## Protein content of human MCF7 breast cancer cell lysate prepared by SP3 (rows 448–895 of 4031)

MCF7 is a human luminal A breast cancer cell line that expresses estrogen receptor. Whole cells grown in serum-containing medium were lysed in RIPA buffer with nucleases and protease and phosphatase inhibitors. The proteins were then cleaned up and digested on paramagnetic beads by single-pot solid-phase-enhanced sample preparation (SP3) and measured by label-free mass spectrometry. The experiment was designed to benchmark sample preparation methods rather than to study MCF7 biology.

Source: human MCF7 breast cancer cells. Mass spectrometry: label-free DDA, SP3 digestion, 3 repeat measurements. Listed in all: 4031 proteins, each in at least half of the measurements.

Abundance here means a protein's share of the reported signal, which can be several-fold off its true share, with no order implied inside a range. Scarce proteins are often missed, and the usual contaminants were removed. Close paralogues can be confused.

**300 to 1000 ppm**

| symbol | protein name |
| --- | --- |
| A0A1W2PNV4 | Actin-related protein 2/3 complex subunit 1A |
| ACTBL2 | Beta-actin-like protein 2 |
| ACTR2 | Actin-related protein 2 |
| ADH5 | Alcohol dehydrogenase class-3 |
| ADK | Adenosine kinase |
| ALDH18A1 | Delta-1-pyrroline-5-carboxylate synthase |
| ANP32A | Acidic leucine-rich nuclear phosphoprotein 32 family member A |
| AP1B1 | AP-1 complex subunit beta-1 |
| AP1G1 | AP-1 complex subunit gamma-1 |
| ARHGAP1 | Rho GTPase-activating protein 1 |
| ARPC4 | Actin-related protein 2/3 complex subunit 4 |
| ATL3 | Atlastin-3 |
| ATP5PB | ATP synthase peripheral stalk subunit b, mitochondrial |
| BCLAF1 | Bcl-2-associated transcription factor 1 |
| C1QBP | Complement component 1 Q subcomponent-binding protein, mitochondrial |
| CAPG | Macrophage-capping protein |
| CBR1 | Carbonyl reductase [NADPH] 1 |
| CBX5 | Chromobox protein homolog 5 |
| CCDC47 | PAT complex subunit CCDC47 |
| CDC42 | Cell division control protein 42 homolog |
| DDX17 | Probable ATP-dependent RNA helicase DDX17 |
| DDX46 | Probable ATP-dependent RNA helicase DDX46 |
| DDX6 | Probable ATP-dependent RNA helicase DDX6 |
| DLD | Dihydrolipoyl dehydrogenase, mitochondrial |
| DNM2 | Dynamin-2 |
| EEF1B2 | Elongation factor 1-beta |
| EIF2S1 | Eukaryotic translation initiation factor 2 subunit 1 |
| EIF2S3/EIF2S3B | Eukaryotic translation initiation factor 2 subunit 3 |
| EIF3I | Eukaryotic translation initiation factor 3 subunit I |
| EIF4H | Eukaryotic translation initiation factor 4H |
| EIF5B | Eukaryotic translation initiation factor 5B |
| ERP29 | Endoplasmic reticulum resident protein 29 |
| FH | Fumarate hydratase, mitochondrial |
| GARS1 | Glycine--tRNA ligase |
| GDI1 | Rab GDP dissociation inhibitor alpha |
| GLG1 | Golgi apparatus protein 1 |
| GNAS | Guanine nucleotide-binding protein G(s) subunit alpha isoforms short |
| GOT1 | Aspartate aminotransferase, cytoplasmic |
| GRB2 | Growth factor receptor-bound protein 2 |
| H1-10 | Histone H1.10 |
| H2AZ2/H2AZ1 | Histone H2A.V |
| HACD3 | Very-long-chain (3R)-3-hydroxyacyl-CoA dehydratase 3 |
| HDAC1 | Histone deacetylase 1 |
| HMGB3 | High mobility group protein B3 |
| HNRNPA0 | Heterogeneous nuclear ribonucleoprotein A0 |
| HNRNPH3 | Heterogeneous nuclear ribonucleoprotein H3 |
| HNRNPUL1 | Heterogeneous nuclear ribonucleoprotein U-like protein 1 |
| HPRT1 | Hypoxanthine-guanine phosphoribosyltransferase |
| IMPDH2 | Inosine-5'-monophosphate dehydrogenase 2 |
| IPO4 | Importin-4 |
| KHSRP | Far upstream element-binding protein 2 |
| KRI1 | Protein KRI1 homolog |
| LLGL2 | LLGL scribble cell polarity complex component 2 |
| LXN | Latexin |
| MAP4 | Microtubule-associated protein 4 |
| MARS1 | Methionine--tRNA ligase, cytoplasmic |
| MTCH2 | Mitochondrial carrier homolog 2 |
| MYO1B | Unconventional myosin-Ib |
| NAMPT | Nicotinamide phosphoribosyltransferase |
| NAPA | Alpha-soluble NSF attachment protein |
| NIBAN2 | Protein Niban 2 |
| NMD3 | 60S ribosomal export protein NMD3 |
| NT5C2 | Cytosolic purine 5'-nucleotidase |
| NUDC | Nuclear migration protein nudC |
| PAPSS2 | Bifunctional 3'-phosphoadenosine 5'-phosphosulfate synthase 2 |
| PITRM1 | Presequence protease, mitochondrial |
| PPA2 | Inorganic pyrophosphatase 2, mitochondrial |
| PPL | Periplakin |
| PRPF6 | Pre-mRNA-processing factor 6 |
| PSMA3 | Proteasome subunit alpha type-3 |
| PSMA5 | Proteasome subunit alpha type-5 |
| PSMB2 | Proteasome subunit beta type-2 |
| PSMB3 | Proteasome subunit beta type-3 |
| PSMB4 | Proteasome subunit beta type-4 |
| PSMC2 | 26S proteasome regulatory subunit 7 |
| PSMC5 | 26S proteasome regulatory subunit 8 |
| PSMC6 | 26S proteasome regulatory subunit 10B |
| PSMD12 | 26S proteasome non-ATPase regulatory subunit 12 |
| PSMD13 | 26S proteasome non-ATPase regulatory subunit 13 |
| PSMD5 | 26S proteasome non-ATPase regulatory subunit 5 |
| PSMD7 | 26S proteasome non-ATPase regulatory subunit 7 |
| PTGES3 | Prostaglandin E synthase 3 |
| PTPN1 | Tyrosine-protein phosphatase non-receptor type 1 |
| PUF60 | Poly(U)-binding-splicing factor PUF60 |
| RAB2A | Ras-related protein Rab-2A |
| RAB5C | Ras-related protein Rab-5C |
| RAB6A | Ras-related protein Rab-6A |
| RAP1B/RAP1BL | Ras-related protein Rap-1b |
| RBBP4 | Histone-binding protein RBBP4 |
| RBM14 | RNA-binding protein 14 |
| RCC1 | Regulator of chromosome condensation |
| RNH1 | Ribonuclease inhibitor |
| RNPEP | Aminopeptidase B |
| RPL19 | Large ribosomal subunit protein eL19 |
| RPL22 | Large ribosomal subunit protein eL22 |
| RPL26 | Large ribosomal subunit protein uL24 |
| RPL27A | Large ribosomal subunit protein uL15 |
| RPL28 | Large ribosomal subunit protein eL28 |
| RPL30 | Large ribosomal subunit protein eL30 |
| RPL38 | Large ribosomal subunit protein eL38 |
| RPS15 | Small ribosomal subunit protein uS19 |
| RPS23 | Small ribosomal subunit protein uS12 |
| RPS28 | Small ribosomal subunit protein eS28 |
| RRBP1 | Ribosome-binding protein 1 |
| SEC31A | Protein transport protein Sec31A |
| SEPTIN7 | Septin-7 |
| SF3A1 | Splicing factor 3A subunit 1 |
| SFN | 14-3-3 protein sigma |
| SH3GLB2 | Endophilin-B2 |
| SHMT1 | Serine hydroxymethyltransferase, cytosolic |
| SMARCC2 | SWI/SNF complex subunit SMARCC2 |
| SMC1A | Structural maintenance of chromosomes protein 1A |
| SMC3 | Structural maintenance of chromosomes protein 3 |
| SMS | Spermine synthase |
| SNRNP70 | U1 small nuclear ribonucleoprotein 70 kDa |
| SNRPD1 | Small nuclear ribonucleoprotein Sm D1 |
| SNRPD2 | Small nuclear ribonucleoprotein Sm D2 |
| SNRPD3 | Small nuclear ribonucleoprotein Sm D3 |
| SRP14 | Signal recognition particle 14 kDa protein |
| SRSF2 | Serine/arginine-rich splicing factor 2 |
| SRSF7 | Serine/arginine-rich splicing factor 7 |
| SSRP1 | FACT complex subunit SSRP1 |
| ST13/ST13P4/ST13P5 | Hsc70-interacting protein |
| TARS1 | Threonine--tRNA ligase 1, cytoplasmic |
| TBCA | Tubulin-specific chaperone A |
| TFRC | Transferrin receptor protein 1 |
| THRAP3 | Thyroid hormone receptor-associated protein 3 |
| TKFC | Triokinase/FMN cyclase |
| TMED10 | Transmembrane emp24 domain-containing protein 10 |
| TPT1 | Translationally-controlled tumor protein |
| TRIM25 | E3 ubiquitin/ISG15 ligase TRIM25 |
| TSN | Translin |
| TXNDC5 | Thioredoxin domain-containing protein 5 |
| UBA2 | SUMO-activating enzyme subunit 2 |
| UBE2I | SUMO-conjugating enzyme UBC9 |
| UBE2L3/UBE2L5 | Ubiquitin-conjugating enzyme E2 L3 |
| UGP2 | UTP--glucose-1-phosphate uridylyltransferase |
| UPF1 | Regulator of nonsense transcripts 1 |
| VAPA | Vesicle-associated membrane protein-associated protein A |
| VARS1 | Valine--tRNA ligase |
| VPS35 | Vacuolar protein sorting-associated protein 35 |
| YWHAH | 14-3-3 protein eta |

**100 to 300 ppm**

| symbol | protein |
| --- | --- |
| ABCE1 | ATP-binding cassette sub-family E member 1 |
| ABCF1 | ATP-binding cassette sub-family F member 1 |
| ABHD11 | sn-1-specific diacylglycerol lipase ABHD11 |
| ACAT2 | Acetyl-CoA acetyltransferase, cytosolic |
| ACIN1 | Apoptotic chromatin condensation inducer in the nucleus |
| ACOT7 | Cytosolic acyl coenzyme A thioester hydrolase |
| ACP1 | Low molecular weight phosphotyrosine protein phosphatase |
| ACTL6A | Actin-like protein 6A |
| ACTR1A | Alpha-centractin |
| ADAR | Double-stranded RNA-specific adenosine deaminase |
| AK2 | Adenylate kinase 2, mitochondrial |
| AKR7A2 | Aflatoxin B1 aldehyde reductase member 2 |
| ALDH6A1 | Methylmalonate-semialdehyde/malonate-semialdehyde dehydrogenase [acylating], mitochondrial |
| ALDH7A1 | Alpha-aminoadipic semialdehyde dehydrogenase |
| ALDH9A1 | 4-trimethylaminobutyraldehyde dehydrogenase |
| ANP32E | Acidic leucine-rich nuclear phosphoprotein 32 family member E |
| ANXA1 | Annexin A1 |
| ANXA11 | Annexin A11 |
| ANXA3 | Annexin A3 |
| ANXA7 | Annexin A7 |
| AP1M2 | AP-1 complex subunit mu-2 |
| AP2M1 | AP-2 complex subunit mu |
| APEH | Acylamino-acid-releasing enzyme |
| API5 | Apoptosis inhibitor 5 |
| ARF5 | ADP-ribosylation factor 5 |
| ARF6 | ADP-ribosylation factor 6 |
| ARL3 | ADP-ribosylation factor-like protein 3 |
| ARL8B | ADP-ribosylation factor-like protein 8B |
| ARPC3 | Actin-related protein 2/3 complex subunit 3 |
| ASS1 | Argininosuccinate synthase |
| ATP5F1C | ATP synthase F(1) complex subunit gamma, mitochondrial |
| ATP5PO | ATP synthase peripheral stalk subunit OSCP, mitochondrial |
| ATP6V1A | V-type proton ATPase catalytic subunit A |
| BAG3 | BAG family molecular chaperone regulator 3 |
| BAG6 | Large proline-rich protein BAG6 |
| BLVRA | Biliverdin reductase A |
| BUB3 | Mitotic checkpoint protein BUB3 |
| BZW1 | eIF5-mimic protein 2 |
| BZW2 | eIF5-mimic protein 1 |
| CAPRIN1 | Caprin-1 |
| CAPZA2 | F-actin-capping protein subunit alpha-2 |
| CCAR2 | Cell cycle and apoptosis regulator protein 2 |
| CCDC6 | Coiled-coil domain-containing protein 6 |
| CD9 | CD9 antigen |
| CDH1 | Cadherin-1 |
| CDV3 | Protein CDV3 homolog |
| CERS2 | Ceramide synthase 2 |
| CIRBP | Cold-inducible RNA-binding protein |
| CNOT1 | CCR4-NOT transcription complex subunit 1 |
| COMT | Catechol O-methyltransferase |
| COPE | Coatomer subunit epsilon |
| COPS4 | COP9 signalosome complex subunit 4 |
| COX6C | Cytochrome c oxidase subunit 6C |
| CPT1A | Carnitine O-palmitoyltransferase 1, liver isoform |
| CSDE1 | Cold shock domain-containing protein E1 |
| CSK | Tyrosine-protein kinase CSK |
| CSNK2A1/CSNK2A3 | Casein kinase II subunit alpha |
| CSRP1 | Cysteine and glycine-rich protein 1 |
| CSTB | Cystatin-B |
| CTNND1 | Catenin delta-1 |
| CTPS1 | CTP synthase 1 |
| CYC1 | Cytochrome c1, heme protein, mitochondrial |
| CYCS | Cytochrome c |
| CYFIP1 | Cytoplasmic FMR1-interacting protein 1 |
| CYP1B1 | Cytochrome P450 1B1 |
| DARS2 | Aspartate--tRNA ligase, mitochondrial |
| DAZAP1 | DAZ-associated protein 1 |
| DCTN1 | Dynactin subunit 1 |
| DDX23 | Probable ATP-dependent RNA helicase DDX23 |
| DDX39A | ATP-dependent RNA helicase DDX39A |
| DDX42 | ATP-dependent RNA helicase DDX42 |
| DEK | Protein DEK |
| DIAPH1 | Protein diaphanous homolog 1 |
| DLST | Dihydrolipoyllysine-residue succinyltransferase component of 2-oxoglutarate dehydrogenase complex, mitochondrial |
| DNAJC8 | DnaJ homolog subfamily C member 8 |
| DNM1L | Dynamin-1-like protein |
| DPYSL2 | Dihydropyrimidinase-related protein 2 |
| DTYMK | Thymidylate kinase |
| DUT | Deoxyuridine 5'-triphosphate nucleotidohydrolase, mitochondrial |
| DYNLL1 | Dynein light chain 1, cytoplasmic |
| ECI1 | Enoyl-CoA delta isomerase 1, mitochondrial |
| ECPAS | Proteasome adapter and scaffold protein ECM29 |
| EDC4 | Enhancer of mRNA-decapping protein 4 |
| EDF1 | Endothelial differentiation-related factor 1 |
| EEA1 | Early endosome antigen 1 |
| EHD1 | EH domain-containing protein 1 |
| EIF2S2 | Eukaryotic translation initiation factor 2 subunit 2 |
| EIF3C/EIF3CL | Eukaryotic translation initiation factor 3 subunit C |
| EIF3E | Eukaryotic translation initiation factor 3 subunit E |
| EIF3L | Eukaryotic translation initiation factor 3 subunit L |
| EIF3M | Eukaryotic translation initiation factor 3 subunit M |
| EIF4B | Eukaryotic translation initiation factor 4B |
| EIF4G2 | Eukaryotic translation initiation factor 4 gamma 2 |
| ELAVL1 | ELAV-like protein 1 |
| EMC1 | ER membrane protein complex subunit 1 |
| ENSA | Alpha-endosulfine |
| EPHX1 | Epoxide hydrolase 1 |
| ERMP1 | Endoplasmic reticulum metallopeptidase 1 |
| ERO1A | ERO1-like protein alpha |
| ERP44 | Endoplasmic reticulum resident protein 44 |
| ESD | S-formylglutathione hydrolase |
| ESYT2 | Extended synaptotagmin-2 |
| ETF1 | Eukaryotic peptide chain release factor subunit 1 |
| EWSR1 | RNA-binding protein EWS |
| FAM120A | Constitutive coactivator of PPAR-gamma-like protein 1 |
| FARSA | Phenylalanine--tRNA ligase alpha subunit |
| FARSB | Phenylalanine--tRNA ligase beta subunit |
| FDPS | Farnesyl pyrophosphate synthase |
| FTSJ3 | pre-rRNA 2'-O-ribose RNA methyltransferase FTSJ3 |
| FUBP3 | Far upstream element-binding protein 3 |
| FXR1 | RNA-binding protein FXR1 |
| GALK1 | Galactokinase |
| GATD3 | Glutamine amidotransferase-like class 1 domain-containing protein 3, mitochondrial |
| GET3 | ATPase GET3 |
| GGCT | Gamma-glutamylcyclotransferase |
| GLOD4 |  |
| GLRX3 | Glutaredoxin-3 |
| GNAI2 | Guanine nucleotide-binding protein G(i) subunit alpha-2 |
| GOLGB1 | Golgin subfamily B member 1 |
| GSR | Glutathione reductase, mitochondrial |
| GSS | Glutathione synthetase |
| GSTK1 | Glutathione S-transferase kappa 1 |
| GSTO1 | Glutathione S-transferase omega-1 |
| H2BC21/H2BC3/H2BC17/… | Histone H2B type 2-E |
| H3-3A/H3-5 | Histone H3.3 |
| HADH | Hydroxyacyl-coenzyme A dehydrogenase, mitochondrial |
| HARS1 | Histidine--tRNA ligase, cytoplasmic |
| HCFC1 | Host cell factor 1 |
| HEATR6 | HEAT repeat-containing protein 6 |
| HIBADH | 3-hydroxyisobutyrate dehydrogenase, mitochondrial |
| HINT1 | Adenosine 5'-monophosphoramidase HINT1 |
| HMGN1 | Non-histone chromosomal protein HMG-14 |
| HNRNPDL | Heterogeneous nuclear ribonucleoprotein D-like |
| HNRNPH2 | Heterogeneous nuclear ribonucleoprotein H2 |
| HP1BP3 | Heterochromatin protein 1-binding protein 3 |
| HSP90AB2P | Putative heat shock protein HSP 90-beta 2 |
| IARS2 | Isoleucine--tRNA ligase, mitochondrial |
| IDE | Insulin-degrading enzyme |
| IDH3A | Isocitrate dehydrogenase [NAD] subunit alpha, mitochondrial |
| INF2 | Inverted formin-2 |
| INPP4B | Inositol polyphosphate 4-phosphatase type II |
| IPO5 | Importin-5 |
| IPO7 | Importin-7 |
| ISG15 | Ubiquitin-like protein ISG15 |
| JPT2 | Jupiter microtubule associated homolog 2 |
| JUP | Junction plakoglobin |
| KDM1A | Lysine-specific histone demethylase 1A |
| KDM2A | Lysine-specific demethylase 2A |
| KLC1 | Kinesin light chain 1 |
| KTN1 | Kinectin |
| KYNU | Kynureninase |
| LAMB2 | Laminin subunit beta-2 |
| LARS1 | Leucine--tRNA ligase, cytoplasmic |
| LASP1 | LIM and SH3 domain protein 1 |
| LMNB2 | Lamin-B2 |
| LONP1 | Lon protease homolog, mitochondrial |
| LRRC47 | Leucine-rich repeat-containing protein 47 |
| LSS | Lanosterol synthase |
| LUC7L2 | Luc7-like protein |
| MAGED2 | Melanoma-associated antigen D2 |
| MAGOHB | Protein mago nashi homolog 2 |
| MAPRE1 | Microtubule-associated protein RP/EB family member 1 |
| MAT2A | S-adenosylmethionine synthase isoform type-2 |
| MCCC2 | Methylcrotonoyl-CoA carboxylase beta chain, mitochondrial |
| MCTS1/MCTS2 | Malignant T-cell-amplified sequence 1 |
| MESD | LRP chaperone MESD |
| MOGS | Mannosyl-oligosaccharide glucosidase |
| MT-CO2 | Cytochrome c oxidase subunit 2 |
| MYH10 | Myosin-10 |
| MYL12A/MYL12B/MYL9 | Myosin regulatory light chain 12A |
| MYO1C | Unconventional myosin-Ic |
| NAA15 | N-alpha-acetyltransferase 15, NatA auxiliary subunit |
| NAGK | N-acetyl-D-glucosamine kinase |
| NARS1 | Asparagine--tRNA ligase, cytoplasmic |
| NCBP1 | Nuclear cap-binding protein subunit 1 |
| NCKAP1 | Nck-associated protein 1 |
| NDUFS1 | NADH-ubiquinone oxidoreductase 75 kDa subunit, mitochondrial |
| NIPSNAP1 | Protein NipSnap homolog 1 |
| NME1 | Nucleoside diphosphate kinase A |
| NNT | NAD(P) transhydrogenase, mitochondrial |
| NPEPL1 | Probable aminopeptidase NPEPL1 |
| NRAS | GTPase NRas |
| NSF | Vesicle-fusing ATPase |
| NSUN2 | RNA cytosine C(5)-methyltransferase NSUN2 |
| NUDT21 | Cleavage and polyadenylation specificity factor subunit 5 |
| NUDT4B/NUDT11/NUDT10 | Diphosphoinositol polyphosphate phosphohydrolase NUDT4B |
| NUP210 | Nuclear pore membrane glycoprotein 210 |
| OGDH | 2-oxoglutarate dehydrogenase complex component E1 |
| OPA1 | Dynamin-like GTPase OPA1, mitochondrial |
| PC | Pyruvate carboxylase, mitochondrial |
| PCK2 | Phosphoenolpyruvate carboxykinase [GTP], mitochondrial |
| PCMT1 | Protein-L-isoaspartate(D-aspartate) O-methyltransferase |
| PCYOX1 | Prenylcysteine oxidase 1 |
| PDAP1 | 28 kDa heat- and acid-stable phosphoprotein |
| PDXDC1 | Pyridoxal-dependent decarboxylase domain-containing protein 1 |
| PFN2 | Profilin |
| PGAM5 | Serine/threonine-protein phosphatase PGAM5, mitochondrial |
| PGM2 | Phosphopentomutase |
| PNPO | Pyridoxine-5'-phosphate oxidase |
| PPM1G | Protein phosphatase 1G |
| PPP1R7 | Protein phosphatase 1 regulatory subunit 7 |
| PRDX3 | Thioredoxin-dependent peroxide reductase, mitochondrial |
| PREP | Prolyl endopeptidase |
| PRMT5 | Protein arginine N-methyltransferase 5 |
| PRPF3 | U4/U6 small nuclear ribonucleoprotein Prp3 |
| PRPS2 | Ribose-phosphate pyrophosphokinase 2 |
| PSMB6 | Proteasome subunit beta type-6 |
| PSMB7 | Proteasome subunit beta type-7 |
| PSMC4 | 26S proteasome regulatory subunit 6B |
| PSMD4 | 26S proteasome non-ATPase regulatory subunit 4 |
| PSPC1 | Paraspeckle component 1 |
| PTMA | Prothymosin alpha |
| PTPA | Serine/threonine-protein phosphatase 2A activator |
| PTPRF | Receptor-type tyrosine-protein phosphatase F |
| PYCARD | Apoptosis-associated speck-like protein containing a CARD |
| RAC1/RAC2 | Ras-related C3 botulinum toxin substrate 1 |
| RANBP2 | E3 SUMO-protein ligase RanBP2 |
| RBM3 | RNA-binding protein 3 |
| RBM39 | RNA-binding protein 39 |
| RBM4 | RNA-binding protein 4 |
| RBM8A | RNA-binding protein 8A |
| RHOC | Rho-related GTP-binding protein RhoC |
| RPA1 | Replication protein A 70 kDa DNA-binding subunit |
| RPL18A | Large ribosomal subunit protein eL20 |
| RPL24 | Large ribosomal subunit protein eL24 |
| RPL32 | Large ribosomal subunit protein eL32 |
| RPL34 | Large ribosomal subunit protein eL34 |
| RPL35 | Large ribosomal subunit protein uL29 |
| RPL35A | Large ribosomal subunit protein eL33 |
| RPL36 | Large ribosomal subunit protein eL36 |
| RPS24 | Small ribosomal subunit protein eS24 |
| RPS27 | Small ribosomal subunit protein eS27 |
| RPS6KB1 | Ribosomal protein S6 kinase beta-1 |
| RRM1 | Ribonucleoside-diphosphate reductase large subunit |
| RSL1D1 | Ribosomal L1 domain-containing protein 1 |
| RTN3 | Reticulon-3 |
| RTN4 | Reticulon-4 |
| RTRAF | RNA transcription, translation and transport factor protein |
| S100A10 | Protein S100-A10 |
| SAE1 | SUMO-activating enzyme subunit 1 |
| SAR1A | Small COPII coat GTPase SAR1A |
| SART3 | Spliceosome associated factor 3, U4/U6 recycling protein |
| SCP2 | Sterol carrier protein 2 |
| SCRIB | Protein scribble homolog |
| SCRN1 | Secernin-1 |
| SDHA | Succinate dehydrogenase [ubiquinone] flavoprotein subunit, mitochondrial |
| SEC13 | Protein SEC13 homolog |
| SEC23A | Protein transport protein Sec23A |
| SELENBP1 | Methanethiol oxidase |
| SEPTIN8 | Septin-8 |
| SF1 | Splicing factor 1 |
| SF3A3 | Splicing factor 3A subunit 3 |
| SFXN1 | Sideroflexin-1 |
| SHTN1 | Shootin-1 |
| SLC25A1 | Tricarboxylate transport protein, mitochondrial |
| SLC25A11 | Mitochondrial 2-oxoglutarate/malate carrier protein |
| SLC3A2 | Amino acid transporter heavy chain SLC3A2 |
| SLIRP | SRA stem-loop-interacting RNA-binding protein, mitochondrial |
| SNRPA1 | U2 small nuclear ribonucleoprotein A' |
| SNRPE | Small nuclear ribonucleoprotein E |
| SNRPN/SNRPB | Small nuclear ribonucleoprotein-associated protein N |
| SNX2 | Sorting nexin-2 |
| SORD | Sorbitol dehydrogenase |
| SPR | Sepiapterin reductase |
| SRM | Spermidine synthase |
| SRP54 | Signal recognition particle subunit SRP54 |
| SRP68 | Signal recognition particle subunit SRP68 |
| SRRM2 | Serine/arginine repetitive matrix protein 2 |
| SRRT | Serrate RNA effector molecule homolog |
| SRSF3 | Serine/arginine-rich splicing factor 3 |
| SRSF6 | Serine/arginine-rich splicing factor 6 |
| SSBP1 | Single-stranded DNA-binding protein, mitochondrial |
| STRAP | Serine-threonine kinase receptor-associated protein |
| SUCLG2 | Succinate--CoA ligase [GDP-forming] subunit beta, mitochondrial |
| SUGT1 | Protein SGT1 homolog |
| SULT2B1 | Sulfotransferase 2B1 |
| TARDBP | TAR DNA-binding protein 43 |
| TCAF1 | TRPM8 channel-associated factor 1 |
| TECR | Very-long-chain enoyl-CoA reductase |
| TMED9 | Transmembrane emp24 domain-containing protein 9 |
| TMEM43 | Transmembrane protein 43 |
| TNPO1 | Transportin-1 |
| TOMM40 | Mitochondrial import receptor subunit TOM40 homolog |
| TOMM70 | Mitochondrial import receptor subunit TOM70 |
| TPD52L1 | Tumor protein D53 |
| TPM3 | Tropomyosin 3 |
| TRA2B | Transformer-2 protein homolog beta |
| TRIM33 | E3 ubiquitin-protein ligase TRIM33 |
| TSFM | Elongation factor Ts, mitochondrial |
| TUBB8 | Tubulin beta-8 chain |
| TWF1 | Twinfilin-1 |
| TXNRD1 | Thioredoxin reductase 1, cytoplasmic |
| U2AF1 | Splicing factor U2AF 35 kDa subunit |
| UBA6 | Ubiquitin-like modifier-activating enzyme 6 |
| UBE2V2 | Ubiquitin-conjugating enzyme E2 variant 2 |
| UBR4 | E3 ubiquitin-protein ligase UBR4 |
| UBTF | Nucleolar transcription factor 1 |
| UMPS | Uridine 5'-monophosphate synthase |
| UNC45A | Protein unc-45 homolog A |
| UQCRB | Cytochrome b-c1 complex subunit 7 |
| UQCRFS1/UQCRFS1P1 | Cytochrome b-c1 complex subunit Rieske, mitochondrial |
| VAPB | Vesicle-associated membrane protein-associated protein B/C |
| VASP | Vasodilator-stimulated phosphoprotein |
| WARS1 | Tryptophan--tRNA ligase, cytoplasmic |
| XPOT | Exportin-T |
| YARS1 | Tyrosine--tRNA ligase, cytoplasmic |